Title: Gallus gallus A0A3Q2U1X8 (Microsomal signal peptidase 25 kDa subunit)

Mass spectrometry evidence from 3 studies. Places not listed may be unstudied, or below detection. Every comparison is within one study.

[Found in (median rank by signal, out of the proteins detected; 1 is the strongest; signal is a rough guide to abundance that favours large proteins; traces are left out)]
  midbrain: no. 1800 of 5800 (1 study)
  chondrogenic micromass culture: no. 3400 of 5900 (1 study)

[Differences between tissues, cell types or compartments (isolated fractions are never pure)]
  Gallus gallus embryo cells; migrasomes (collagen) vs cell body: 2.9× higher (n=3)
  Gallus gallus embryo cells; migrasomes (trypsin) vs cell body: 2.6× higher (n=2)